Title: Retinaldehyde-binding protein 1 (Rlbp1), Rattus norvegicus

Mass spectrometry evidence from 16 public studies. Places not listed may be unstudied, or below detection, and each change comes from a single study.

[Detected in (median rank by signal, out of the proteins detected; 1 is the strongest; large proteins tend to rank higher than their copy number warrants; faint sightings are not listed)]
retina; no. 55 of 350 (1 study)
spinal dorsal horn; no. 490 of 1700 (1 study)
spinal cord; no. 1000 of 6700 (2 studies)
oligodendrocyte precursor cells; no. 890 of 3400 (1 study)
cerebellar white matter; no. 1300 of 4900 (1 study)
cerebellum molecular layer; no. 1500 of 5100 (1 study)
frontal cortex; no. 1800 of 4800 (1 study)
trigeminal ganglion; no. 2500 of 4800 (1 study)
medial amygdala; no. 2500 of 4500 (1 study)
hippocampus; no. 2600 of 5000 (6 studies, 1600 to 3400)
cerebral cortex; no. 2600 of 3900 (1 study)

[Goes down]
6 days of differentiation vs undifferentiated — primary oligodendrocyte precursor cells from neonatal rat cortex, differentiated in culture — 3.8× (n=2)